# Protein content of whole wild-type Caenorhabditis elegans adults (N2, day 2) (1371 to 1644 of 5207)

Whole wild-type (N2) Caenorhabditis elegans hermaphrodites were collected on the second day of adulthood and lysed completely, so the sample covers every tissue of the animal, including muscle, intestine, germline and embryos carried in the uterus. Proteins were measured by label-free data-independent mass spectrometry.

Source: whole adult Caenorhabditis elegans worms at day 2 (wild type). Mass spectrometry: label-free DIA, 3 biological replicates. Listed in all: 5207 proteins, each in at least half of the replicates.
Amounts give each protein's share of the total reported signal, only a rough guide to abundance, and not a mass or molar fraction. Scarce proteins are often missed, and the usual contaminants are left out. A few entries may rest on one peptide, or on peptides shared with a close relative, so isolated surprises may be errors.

| symbol | protein id | name | abundance (ppm) | seen in |
| --- | --- | --- | --- | --- |
| ced-10/rac-2/cdc-42 | Q03206 | Ras-related protein ced-10 | 82 | 3/3 |
| nova-1 | A0A4V0ILI5 | K Homology domain-containing protein | 82 | 3/3 |
| cec-5 | Q19973 | Chromo domain-containing protein | 82 | 3/3 |
| akap-1 | Q09285 | KH domain-containing protein akap-1 | 82 | 3/3 |
| tsg-101 | O76258 | Tumor susceptibility gene 101 protein | 82 | 3/3 |
| dnj-20 | Q8MPX3 | DnaJ homolog dnj-20 | 82 | 3/3 |
| aqp-7 | A0A6V7QYI0 | Aquaporin-9 | 82 | 3/3 |
| alh-7 | O02266 | Succinate-semialdehyde dehydrogenase, mitochondrial | 81 | 3/3 |
| lpd-7 | Q95Y89 | Pescadillo homolog | 81 | 3/3 |
| pges-2 | Q21925 | Prostaglandin E synthase 2 | 81 | 3/3 |
| T24H10.1 | P52652 | Putative transcription elongation factor S-II | 81 | 3/3 |
| ccdc-149 | Q93635 | Coiled-coil domain-containing protein 149 | 81 | 3/3 |
| snx-6 | D9PTP5 | PX domain-containing protein | 81 | 3/3 |
| gmap-1 | G5ECE7 | GM2 Activator Protein family member | 81 | 3/3 |
| C49F8.3 | Q18709 | Domain of unknown function DB domain-containing protein | 81 | 3/3 |
| unc-112 | Q18685 | Protein unc-112 | 81 | 3/3 |
| CELE_F54F7.3 | Q20790 | DUF19 domain-containing protein | 81 | 3/3 |
| F15G9.1 | Q10033 | Uncharacterized protein F15G9.1 | 81 | 3/3 |
| C01B4.6 | G5ECR6 | Aldose 1-epimerase | 81 | 3/3 |
| rnp-7 | Q09584 | U1 small nuclear ribonucleoprotein 70 kDa | 81 | 3/3 |
| C23H3.2 | H2KYX4 | DUF3810 domain-containing protein | 80 | 3/3 |
| top-2/cin-4 | Q23670 | DNA topoisomerase 2 top-2 | 80 | 3/3 |
| glrx-5 | Q9XTU9 | Glutaredoxin-related protein 5, mitochondrial | 80 | 3/3 |
| timm-23 | Q9XVQ2 | Mitochondrial import inner membrane translocase subunit TIM23 | 80 | 3/3 |
| Y57G11C.3 | O18229 | Putative 6-phosphogluconolactonase | 80 | 3/3 |
| alx-1 | P34552 | Apoptosis-linked gene 2-interacting protein X 1 | 80 | 3/3 |
| rpb-12 | Q9U3I0 | DNA-directed RNA polymerases I, II, and III subunit RPABC4 | 80 | 3/3 |
| CELE_R53.5 | Q22020 | Peroxiredoxin-like 2A | 80 | 3/3 |
| C24D10.6 | O44133 | CHCH domain-containing protein | 80 | 3/3 |
| dyci-1 | O45087 | WD_REPEATS_REGION domain-containing protein | 80 | 3/3 |
| hil-3 | Q19743 | Histone H1.3 | 80 | 3/3 |
| CELE_F38A1.8 | G4RYA5 | SRP54-type proteins GTP-binding domain-containing protein | 80 | 3/3 |
| srp-7 | A9Z1L1 | Serpin domain-containing protein | 80 | 3/3 |
| nfs-1 | O61741 | cysteine desulfurase | 80 | 3/3 |
| ZK1073.1 | O02485 | Uncharacterized protein ZK1073.1 | 80 | 3/3 |
| snap-1 | Q18921 | Alpha-soluble NSF attachment protein | 80 | 3/3 |
| ctl-1/ctl-2 | O61235 | Catalase-2 | 80 | 3/3 |
| CELE_Y16B4A.2 | K8ESM2 | Carboxypeptidase | 80 | 3/3 |
| rsp-4 | Q09511 | Probable splicing factor, arginine/serine-rich 4 | 79 | 3/3 |
| uaf-2 | Q9U2U0 | Splicing factor U2AF 35 kDa subunit | 79 | 3/3 |
| gpdh-3 | P90795 | Probable glycerol-3-phosphate dehydrogenase, mitochondrial | 79 | 3/3 |
| pat-3 | Q27874 | Integrin beta pat-3 | 79 | 3/3 |
| pept-1 | Q21219 | Peptide transporter family 1 | 79 | 3/3 |
| misc-1 | P90992 | Mitochondrial 2-oxoglutarate/malate carrier protein | 79 | 3/3 |
| mcm-3 | Q9XVR7 | DNA replication licensing factor MCM3 | 79 | 3/3 |
| npp-13 | Q9BKT9 | Nuclear pore protein | 79 | 3/3 |
| cdd-2 | Q20628 | Cytidine deaminase | 79 | 3/3 |
| CELE_Y41C4A.32 | A0A1D3PDA8 | Beta'-coat protein | 79 | 3/3 |
| cra-1 | Q21986 | N-terminal acetyltransferase B complex subunit NAA25 homolog | 79 | 3/3 |
| wago-4 | O62275 | Argonaute protein wago-4 | 79 | 3/3 |
| pfn-3 | Q21193 | Profilin-3 | 79 | 3/3 |
| F58H1.3 | Q21012 | Enolase-phosphatase E1 | 78 | 3/3 |
| ost-1 | P34714 | SPARC | 78 | 3/3 |
| ZK632.4 | P34650 | Probable mannose-6-phosphate isomerase | 78 | 3/3 |
| fars-2 | G5ECI8 | phenylalanine--tRNA ligase | 78 | 3/3 |
| F14E5.2 | Q19459 | Golgi apparatus protein 1 homolog | 78 | 3/3 |
| lys-7 | O16202 | Lysozyme-like protein 7 | 78 | 3/3 |
| pqn-87 | G2HK03 | MATH domain-containing protein | 78 | 3/3 |
| apg-1 | Q8WQB3 | AP-1 complex subunit gamma | 78 | 3/3 |
| nex-2 | Q27512 | Annexin | 78 | 3/3 |
| rnp-2 | Q21322 | RRM domain-containing protein | 78 | 3/3 |
| CELE_F46G10.1 | Q20476 | BTB domain-containing protein | 78 | 3/3 |
| lec-12 | Q5ZR27 | Galectin | 77 | 3/3 |
| K05C4.2 | Q9XUU9 | Protein jagunal homolog | 77 | 3/3 |
| CELE_Y43F8C.7 | Q9XWP1 | ER membrane protein complex subunit 10 | 77 | 3/3 |
| cyp-35c1 | G5ECD0 | CYtochrome P450 family | 77 | 3/3 |
| let-711 | Q20937 | CCR4-NOT transcription complex subunit let-711 | 77 | 3/3 |
| egg-1/egg-2 | Q09967 | LDL receptor repeat-containing protein egg-1 | 77 | 3/3 |
| tax-6 | Q0G819 | Serine/threonine-protein phosphatase 2B catalytic subunit | 77 | 3/3 |
| CELE_Y45F10B.13 | G5EDA8 | Chitin-binding type-2 domain-containing protein | 77 | 3/3 |
| C53H9.2 | O01826 | Large subunit GTPase 1 homolog | 77 | 3/3 |
| let-630 | Q9N584 | Small ribosomal subunit protein mS39 | 77 | 3/3 |
| rpb-2 | Q10578 | DNA-directed RNA polymerase II subunit RPB2 | 76 | 3/3 |
| C18B2.4 | Q18075 | GRAM domain-containing protein | 76 | 3/3 |
| dylt-1 | Q19416 | DYnein Light chain (Tctex type) | 76 | 3/3 |
| acox-1.5 | P34355 | Probable acyl-coenzyme A oxidase acox-1.5 | 76 | 3/3 |
| wdr-12 | P91343 | Ribosome biogenesis protein WDR12 homolog | 76 | 3/3 |
| nra-2 | A5JYX8 | Nicalin | 76 | 3/3 |
| manf-1 | Q9N3B0 | Mesencephalic astrocyte-derived neurotrophic factor homolog | 76 | 3/3 |
| ttr-24 | Q9XXR4 | TransThyretin-Related family domain | 76 | 3/3 |
| CELE_T22C1.6 | Q22666 | Transport and Golgi organization protein 1 homolog | 76 | 3/3 |
| lsm-6 | Q95XN6 | U6 snRNA-associated Sm-like protein LSm6 | 76 | 3/3 |
| mrpl-23 | Q9GYS9 | Large ribosomal subunit protein uL23m | 76 | 3/3 |
| CELE_T28A11.2 | A5HU97 | T20D4.11-like domain-containing protein | 76 | 3/3 |
| dhs-14 | Q9N5G3 | DeHydrogenases, Short chain | 76 | 3/3 |
| pud-2.1 | G5EBF3 | Up-regulated in Daf-2 domain-containing protein | 76 | 3/3 |
| dnj-21 | P91454 | Mitochondrial import inner membrane translocase subunit TIM14 | 76 | 3/3 |
| C32E8.9 | P91130 | Ethylmalonyl-CoA decarboxylase | 76 | 3/3 |
| metl-1 | Q23126 | tRNA (guanine-N(7)-)-methyltransferase | 75 | 3/3 |
| clec-47 | O18076 | C-type lectin domain-containing protein | 75 | 3/3 |
| bli-4 | P51559 | Endoprotease bli-4 | 75 | 3/3 |
| chp-1 | G5EEI8 | Cysteine and histidine-rich domain-containing protein 1 | 75 | 3/3 |
| snrp-200 | Q9U2G0 | U5 small nuclear ribonucleoprotein 200 kDa helicase | 75 | 3/3 |
| ttr-2/ttr-3 | P34500 | Transthyretin-like protein 2 | 75 | 3/3 |
| sptl-3 | Q9XVI6 | Serine palmitoyltransferase 3 | 75 | 3/3 |
| C51E3.9 | Q8MQ99 | Methyltransf_11 domain-containing protein | 75 | 3/3 |
| dhs-11 | A0A163UT65 | (3R)-3-hydroxyacyl-CoA dehydrogenase | 75 | 3/3 |
| Y48B6A.1 | Q9U2A9 | Ribosome biogenesis protein BOP1 homolog | 75 | 3/3 |
| CELE_ZK546.2 | Q23526 | Disease resistance R13L4/SHOC-2-like LRR domain-containing protein | 75 | 3/3 |
| grsp-3 | Q18444 | Glycine Rich Secreted Protein | 75 | 3/3 |
| B0001.4 | Q17413 | Probable uridine-cytidine kinase | 75 | 3/3 |
| ZK1236.5 | P34621 | Uncharacterized protein ZK1236.5 | 74 | 3/3 |
| tbcb-1 | Q20728 | Tubulin-specific chaperone B | 74 | 3/3 |
| eps-8 | A0A4V6M3U0 | SH3 domain-containing protein | 74 | 3/3 |
| ckb-2 | P46559 | Choline kinase B2 | 74 | 3/3 |
| pat-4 | Q9TZC4 | Integrin-linked protein kinase homolog pat-4 | 74 | 3/3 |
| frm-1 | G5EEG8 | Moesin/ezrin/radixin homolog 1 | 74 | 3/3 |
| srlf-31 | Q23614 | SXP/RAL-2 family protein Ani s 5-like cation-binding domain-containing protein | 74 | 3/3 |
| ttc-17 | Q22554 | TPR_REGION domain-containing protein | 74 | 3/3 |
| dpy-23 | P35603 | AP-2 complex subunit mu | 74 | 3/3 |
| C25H3.7 | Q8MQC1 | GST_C_6 domain-containing protein | 74 | 3/3 |
| C01B10.3 | Q17543 | Endonuclease/exonuclease/phosphatase family protein | 74 | 3/3 |
| ebp-2 | Q9XXA2 | Calponin homology domain-containing protein | 74 | 3/3 |
| rsks-1 | Q9NAH6 | Ribosomal protein S6 kinase beta | 74 | 3/3 |
| let-418/chd-3 | G5EBZ4 | Protein let-418 | 74 | 3/3 |
| C49H3.3 | Q9GYQ6 | UPF0642 protein YBL028C | 74 | 3/3 |
| elo-6 | Q20303 | Long chain fatty acid elongase 6 | 74 | 3/3 |
| mrps-34 | Q21601 | Mitochondrial Ribosomal Protein, Small | 73 | 3/3 |
| CELE_D1054.8 | Q18946 | DeHydrogenases, Short chain | 73 | 3/3 |
| txdc-9 | Q11183 | Thioredoxin domain-containing protein 9 | 73 | 3/3 |
| ath-1 | A0A061ACY0 | palmitoyl-protein hydrolase | 73 | 3/3 |
| tni-4/tni-3/unc-27/… | O44572 | Troponin I 4 | 73 | 3/3 |
| CELE_Y25C1A.13 | Q9TYL2 | Delta(3,5)-Delta(2,4)-dienoyl-CoA isomerase, mitochondrial | 73 | 3/3 |
| immt-2 | Q9XXN2 | MICOS complex subunit MIC60-2 | 73 | 3/3 |
| cpna-1 | H2KYS8 | Copine family protein 1 | 72 | 3/3 |
| mrps-17 | Q11189 | Small ribosomal subunit protein uS17m | 72 | 3/3 |
| mrps-14 | P49391 | Small ribosomal subunit protein uS14m | 72 | 3/3 |
| cyk-7 | P34325 | Cytokinesis defective protein 7 | 72 | 3/3 |
| rbm-28 | O62325 | RRM domain-containing protein | 72 | 3/3 |
| rnp-5 | Q21155 | RRM domain-containing protein | 72 | 3/3 |
| tspo-1 | C7FZU5 | TspO/MBR family protein | 72 | 3/3 |
| comt-3 | Q965W3 | Catechol O-methyltransferase domain-containing protein 1 | 72 | 3/3 |
| atgp-2 | O45298 | Glycosyl hydrolase family 13 catalytic domain-containing protein | 72 | 3/3 |
| slc-25a18.1 | Q93540 | Mitochondrial glutamate carrier 1 | 72 | 3/3 |
| argn-1 | A0A1X7RC97 | Arginase | 72 | 3/3 |
| nid-1 | Q93791 | Nidogen | 71 | 3/3 |
| retr-1 | P34431 | Retrotransposon-like protein 1 | 71 | 3/3 |
| CELE_F28H7.3 | Q19891 | Fungal lipase-type domain-containing protein | 71 | 3/3 |
| ugt-12 | O01614 | glucuronosyltransferase | 71 | 3/3 |
| gln-2 | P34497 | Probable glutamine synthetase | 71 | 3/3 |
| apb-1 | Q9N4F3 | AP complex subunit beta | 71 | 3/3 |
| acs-11 | Q20264 | Fatty Acid CoA Synthetase family | 71 | 3/3 |
| nspg-7.1 | O01254 | DUF19 domain-containing protein | 71 | 3/3 |
| ttr-59 | H2KYJ2 | Transthyretin-like family protein | 71 | 3/3 |
| ltah-1.1 | G5EFT4 | Aminopeptidase ltah-1.1 | 71 | 3/3 |
| unc-132 | O01619 | NadR/Ttd14 AAA domain-containing protein | 71 | 3/3 |
| kola-4 | Q9XUT9 | VWFA domain-containing protein | 71 | 3/3 |
| mrps-23 | P34748 | Small ribosomal subunit protein mS23 | 71 | 3/3 |
| spat-2 | A0A1I6CM95 | Protein lilliputian | 70 | 3/3 |
| gldi-11 | Q23525 | SURF6 homolog gldi-11 | 70 | 3/3 |
| nep-22 | Q22763 | Neprilysin | 70 | 3/3 |
| vps-32.1 | Q18886 | Charged multivesicular body protein 4b | 70 | 3/3 |
| CELE_ZK856.7 | Q23642 | Secreted protein | 70 | 3/3 |
| mcm-2 | Q9XXI9 | DNA replication licensing factor MCM2 | 70 | 3/3 |
| daf-16 | O16850 | Forkhead box protein O | 70 | 3/3 |
| sma-1 | G5EFW3 | Spectrin beta chain | 70 | 3/3 |
| CELE_F17A9.4 | O16214 | NADH:flavin oxidoreductase/NADH oxidase N-terminal domain-containing protein | 70 | 3/3 |
| dnj-7 | P91189 | J domain-containing protein | 70 | 3/3 |
| cyn-12 | Q18445 | Peptidyl-prolyl cis-trans isomerase | 69 | 3/3 |
| y62h9a.4 | Q9XWT4 | DUF4362 domain-containing protein | 69 | 3/3 |
| adh-1/sodh-2 | Q17334 | Alcohol dehydrogenase 1 | 69 | 3/3 |
| mrpl-34 | O02220 | Large ribosomal subunit protein mL43 | 69 | 3/3 |
| CELE_F32D8.5 | Q9U3H0 | Transmembrane protein 70 homolog, mitochondrial | 69 | 3/3 |
| CELE_R06C1.4 | O62337 | RRM domain-containing protein | 69 | 3/3 |
| mex-5 | Q9XUB2 | Zinc finger protein mex-5 | 69 | 3/3 |
| faxc-1 | Q9NA74 | GST N-terminal domain-containing protein | 69 | 3/3 |
| uba-2 | Q9NAN1 | SUMO-activating enzyme subunit uba-2 | 69 | 3/3 |
| bca-1 | Q22460 | Beta carbonic anhydrase 1 | 69 | 3/3 |
| swsn-6 | Q9N4N4 | Actin-related protein 4 | 69 | 3/3 |
| CELE_F32B5.1 | O01854 | arginine kinase | 69 | 3/3 |
| byn-1 | Q20932 | Uncharacterized protein byn-1 | 69 | 3/3 |
| lem-2 | Q9XTB5 | LEM protein 2 | 69 | 3/3 |
| F09E5.8 | P52057 | Pyridoxal phosphate homeostasis protein | 69 | 3/3 |
| CELE_W03F8.4 | O44566 | EKC/KEOPS complex subunit TPRKB | 69 | 3/3 |
| ttll-12 | Q09512 | Tubulin--tyrosine ligase-like protein 12 | 69 | 3/3 |
| epg-3 | Q9XWU8 | Ectopic P granules protein 3 | 69 | 3/3 |
| CELE_F52E1.14 | Q2PJ97 | ZP domain-containing protein | 68 | 3/3 |
| ykt-6 | Q9TXZ9 | YKT6 (Yeast v-SNARE) homolog | 68 | 3/3 |
| CELE_F59E12.1 | O01905 | Bromo domain-containing protein | 68 | 3/3 |
| ubc-18 | Q21633 | Ubiquitin-conjugating enzyme E2 ubc-18 | 68 | 3/3 |
| mek-2 | Q10664 | Dual specificity mitogen-activated protein kinase kinase mek-2 | 68 | 3/3 |
| grsp-2 | H2FLG9 | Glycine-rich cell wall structural protein 1.8-like | 68 | 3/3 |
| anat-1 | G5EDH7 | N-acetyltransferase domain-containing protein | 68 | 3/3 |
| unc-85/asfl-1 | Q19326 | Probable histone chaperone asf-1 | 68 | 3/3 |
| CELE_F52A8.1 | Q20637 | Uncharacterized protein | 68 | 3/3 |
| T01D1.4 | P91416 | Probable inactive acireductone dioxygenase 1 | 68 | 3/3 |
| cutc-1 | P34630 | Copper homeostasis protein cutC homolog | 68 | 3/3 |
| rpa-2 | Q95Y97 | Replication protein A C-terminal domain-containing protein | 68 | 3/3 |
| nbet-1 | G5EEU1 | BET1 homolog | 67 | 3/3 |
| C18B2.5 | H2KYV3 | G domain-containing protein | 67 | 3/3 |
| CELE_R07E3.1 | Q21810 | Pept_C1 domain-containing protein | 67 | 3/3 |
| pno-1 | O18216 | RNA-binding protein pno-1 | 67 | 3/3 |
| spt-16 | Q9N5R9 | FACT complex subunit spt-16 | 67 | 3/3 |
| rme-2 | O44191 | EGF-like domain-containing protein | 67 | 3/3 |
| inx-13 | O44887 | Innexin | 67 | 3/3 |
| arx-4 | Q8WTM6 | Probable actin-related protein 2/3 complex subunit 2 | 67 | 3/3 |
| CELE_T25G3.3 | Q22792 | 60S ribosomal export protein NMD3 | 67 | 3/3 |
| B0495.9 | Q09218 | Uncharacterized protein B0495.9 | 67 | 3/3 |
| hint-3 | D3KFR7 | Adenosine 5'-monophosphoramidase HINT3 | 67 | 3/3 |
| CELE_D1086.3 | O17725 | T20D4.11-like domain-containing protein | 67 | 3/3 |
| CELE_R09H10.5 | Q21884 | EGF-like domain-containing protein | 67 | 3/3 |
| csn-6 | Q95PZ0 | COP9 signalosome complex subunit 6 | 67 | 3/3 |
| mpst-1 | O17730 | Putative thiosulfate sulfurtransferase mpst-1 | 67 | 3/3 |
| tbb-6 | G5EF01 | Tubulin beta chain | 67 | 3/3 |
| fat-4 | G5EG11 | Delta(5) fatty acid desaturase fat-4 | 67 | 3/3 |
| B0035.3 | Q17432 | Macro domain-containing protein | 66 | 3/3 |
| wah-1 | Q9U229 | Pyr_redox_2 domain-containing protein | 66 | 3/3 |
| cle-1 | G5EGA4 | Fibronectin type-III domain-containing protein | 66 | 3/3 |
| mrg-1 | A7DTF0 | Mortality factor related protein 1 | 66 | 3/3 |
| ccar-1 | A0A0S4XR43 | SAP domain-containing ribonucleoprotein | 66 | 3/3 |
| cogc-6 | Q21270 | Conserved oligomeric Golgi complex subunit 6 | 66 | 3/3 |
| CELE_F28C6.8 | I2HA91 | Phosphatidylglycerophosphatase and protein-tyrosine phosphatase 1 | 66 | 3/3 |
| C24H12.4 | O17157 | RNA helicase | 66 | 3/3 |
| F23B12.7 | Q19753 | Uncharacterized protein F23B12.7 | 66 | 3/3 |
| mrps-26 | Q95QS3 | Small ribosomal subunit protein mS26 | 66 | 3/3 |
| lonp-1 | O44952 | Lon protease homolog, mitochondrial | 66 | 3/3 |
| CELE_F01G4.4 | I2HAE5 | CNH domain-containing protein | 65 | 3/3 |
| vha-16 | Q95YD5 | V-type proton ATPase subunit | 65 | 3/3 |
| znf-593 | Q9U239 | Zinc finger protein 593 homolog | 65 | 3/3 |
| pcp-2 | G5EFJ8 | Peptidase S28 | 65 | 3/3 |
| mrpl-1 | Q7KPW7 | 39S ribosomal protein L1, mitochondrial | 65 | 3/3 |
| aos-1 | Q17820 | SUMO-activating enzyme subunit aos-1 | 65 | 3/3 |
| CELE_T12B3.3 | Q9UAW8 | GP-PDE domain-containing protein | 65 | 3/3 |
| CELE_K05C4.5 | Q9XUU8 | WD_REPEATS_REGION domain-containing protein | 65 | 3/3 |
| CELE_E01G4.6 | G5EDV0 | CPG4 domain-containing protein | 65 | 3/3 |
| pcp-3 | O02252 | Peptidase S28 | 65 | 3/3 |
| fgt-1 | O44827 | Facilitated glucose transporter protein 1 | 65 | 3/3 |
| nft-1 | O76463 | Nitrilase and fragile histidine triad fusion protein NitFhit | 65 | 3/3 |
| immt-1 | Q22505 | MICOS complex subunit MIC60-1 | 65 | 3/3 |
| mrps-7 | Q95Q11 | Small ribosomal subunit protein uS7m | 65 | 3/3 |
| mex-1 | A0A8S4QD38 | C3H1-type domain-containing protein | 65 | 3/3 |
| sod-2/sod-3 | P31161 | Superoxide dismutase [Mn] 1, mitochondrial | 65 | 3/3 |
| mif-2 | Q18785 | MIF-like protein mif-2 | 65 | 3/3 |
| dhs-3 | A5JYX5 | Protein dhs-3 | 64 | 3/3 |
| mrpl-40 | Q9TZ90 | Large ribosomal subunit protein mL40 | 64 | 3/3 |
| faah-2 | Q17447 | fatty acid amide hydrolase | 64 | 3/3 |
| F59B2.3 | P34480 | N-acetylglucosamine-6-phosphate deacetylase | 64 | 3/3 |
| ufd-1 | Q19584 | Ubiquitin fusion degradation protein 1 homolog | 64 | 3/3 |
| plrg-1 | G5EEL2 | Pleiotropic regulator 1 | 64 | 3/3 |
| pqn-53 | Q21793 | Prion-like-(Q/N-rich)-domain-bearing protein | 64 | 3/3 |
| mrpl-15 | Q9BPN6 | Large ribosomal subunit protein uL15m | 64 | 3/3 |
| F45G2.8 | O62250 | Mitochondrial import inner membrane translocase subunit tim-16 | 64 | 3/3 |
| 2O16 | G5EC67 | 2O16 | 64 | 3/3 |
| B0511.6 | O61815 | ATP-dependent RNA helicase | 64 | 3/3 |
| hpo-32 | P91017 | Remorin_C domain-containing protein | 64 | 3/3 |
| C29F7.2 | O17621 | CHK kinase-like domain-containing protein | 64 | 3/3 |
| C29F5.1 | Q18310 | START domain-containing protein | 64 | 3/3 |
| acox-1.1/acox-1.2/acox-1.4/… | O62140 | Acyl-coenzyme A oxidase acox-1.1 | 64 | 3/3 |
| cdd-1 | Q22922 | Cytidine deaminase | 63 | 3/3 |
| tin-44 | O02161 | Probable mitochondrial import inner membrane translocase subunit tin-44 | 63 | 3/3 |
| mrps-6 | O61791 | Small ribosomal subunit protein bS6m | 63 | 3/3 |
| dnc-2 | Q09248 | Probable dynactin subunit 2 | 63 | 3/3 |
| CELE_T10B5.3 | O76407 | Small-subunit processome Utp12 domain-containing protein | 63 | 3/3 |
| C02F5.3 | P34280 | Uncharacterized GTP-binding protein C02F5.3 | 63 | 3/3 |
| CELE_Y87G2A.19 | Q56VY4 | LITAF domain-containing protein | 63 | 3/3 |
| hmg-1.2 | Q09390 | High mobility group protein 1.2 | 63 | 3/3 |
| mrpl-58 | Q95QC2 | Large ribosomal subunit protein mL62 | 63 | 3/3 |
| gstk-1 | Q09652 | Glutathione S-transferase kappa 1 | 63 | 3/3 |
| rfc-3 | Q18547 | Replication factor C subunit 3 | 63 | 3/3 |
| CELE_R186.3 | Q22013 | ADP-ribosylation factor-related protein 1 | 63 | 3/3 |
| arx-3 | A0A3P6PCS5 | Actin-related protein 2/3 complex subunit | 63 | 3/3 |
| ral-1 | H2L0Q6 | small monomeric GTPase | 62 | 3/3 |
| smc-3 | B2FDA8 | Structural maintenance of chromosomes protein 3 | 62 | 3/3 |
| F44B9.8 | P34429 | Probable replication factor C subunit 5 | 62 | 3/3 |
| CELE_T21D12.12 | O16784 | BPTI/Kunitz inhibitor domain-containing protein | 62 | 3/3 |
| tag-273 | A0A061AD47 | LIM zinc-binding domain-containing protein | 62 | 3/3 |
| erp-44.1 | Q304D5 | Thioredoxin domain-containing protein | 62 | 3/3 |
| CELE_F59A3.12 | P91357 | MIF4G domain-containing protein | 62 | 2/3 |
| hcf-1 | G5EC23 | Host cell factor homolog hcf-1 | 62 | 3/3 |
| mask-1 | Q21920 | Ankyrin repeat and KH domain-containing protein mask-1 | 62 | 3/3 |
| mrps-21 | Q9GYI2 | Mitochondrial Ribosomal Protein, Small | 62 | 3/3 |
| sart-3 | Q17430 | Spliceosome associated factor 3, U4/U6 recycling protein | 62 | 3/3 |
| pptr-1 | O18178 | Serine/threonine-protein phosphatase 2A regulatory subunit pptr-1 | 62 | 3/3 |
| CELE_Y55F3BR.6 | A0A1I6CMC9 | SHSP domain-containing protein | 62 | 3/3 |